**Plasmodium falciparum PF3D7_1216300 – Signal recognition particle subunit SRP19**

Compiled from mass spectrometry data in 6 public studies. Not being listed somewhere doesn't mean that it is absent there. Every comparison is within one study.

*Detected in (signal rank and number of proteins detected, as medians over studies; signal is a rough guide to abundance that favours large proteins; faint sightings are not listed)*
- cultured cells  no. 730 of 3800 (2 studies, 510 to 950)
- asexual blood stage (Plasmodium falciparum with Homo sapiens)  no. 1000 of 5900 (1 study)
- gametocytes  no. 1000 of 4300 (1 study)
- stage V gametocytes  no. 840 of 2300 (1 study)
- cultured cells (Plasmodium falciparum with Homo sapiens)  no. 1200 of 2500 (1 study)

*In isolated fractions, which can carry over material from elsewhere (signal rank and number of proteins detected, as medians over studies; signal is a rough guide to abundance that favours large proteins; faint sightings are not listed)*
- gametocytes, 45-60% sucrose fraction  no. 440 of 1700 (1 study)